# Uncharacterized protein (SAUSA300_1744), Staphylococcus aureus

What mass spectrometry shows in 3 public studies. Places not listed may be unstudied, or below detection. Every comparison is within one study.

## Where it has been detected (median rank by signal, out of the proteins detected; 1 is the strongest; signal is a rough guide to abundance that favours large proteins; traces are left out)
- cultured cells — #1000 of 1500 (1 study)

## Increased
- cells of Staphylococcus aureus USA300 LAC grown in TSB; 6 h vs 3 h of growth: 2-fold (n=4)
- cells of Staphylococcus aureus USA300 LAC grown in TSB; 16 h vs 3 h of growth: 2.3-fold (n=4)

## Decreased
- Staphylococcus aureus USA300 LAC wild-type cells grown in TSB; 500 µM 2,2-dipyridyl (6 h) vs untreated: 6-fold (n=3)
- Staphylococcus aureus USA300 Lac (JE2) cells; 6 µM L15 (5 h) vs DMSO: 2.5-fold (n=4)